Title: zwf (Glucose-6-phosphate 1-dehydrogenase) in Pseudomonas aeruginosa

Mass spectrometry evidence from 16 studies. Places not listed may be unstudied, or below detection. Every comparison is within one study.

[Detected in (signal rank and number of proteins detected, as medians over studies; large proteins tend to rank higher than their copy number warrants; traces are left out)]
- cultured cells (Pseudomonas aeruginosa with Pseudomonas phage phiKZ) [rank 470 of 3000 (2 studies, 370 to 580)]
- cultured cells (Pseudomonas aeruginosa with Pseudomonas phage WCHPA-P1) [rank 600 of 3400 (1 study)]
- cultured cells [rank 560 of 2800 (13 studies, middle half 380 to 830)]
- intracellular in epithelial cells (Pseudomonas aeruginosa with Homo sapiens) [rank 740 of 4200 (1 study)]

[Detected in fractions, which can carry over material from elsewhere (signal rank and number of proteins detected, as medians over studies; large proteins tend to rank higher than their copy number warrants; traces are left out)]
- cultured cells, culture medium [rank 78 of 440 (1 study)]

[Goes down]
- Pseudomonas aeruginosa clinical isolate LESB58 grown in cation-adjusted Mueller-Hinton broth | hydrogen peroxide (2 h) vs untreated 2 h control | 1.6x (n=4)
- Pseudomonas aeruginosa UCBPP-PA14 cells in MOPS minimal medium | nutrient-replete growth vs 48 h nitrogen starvation | 3.7x (n=4)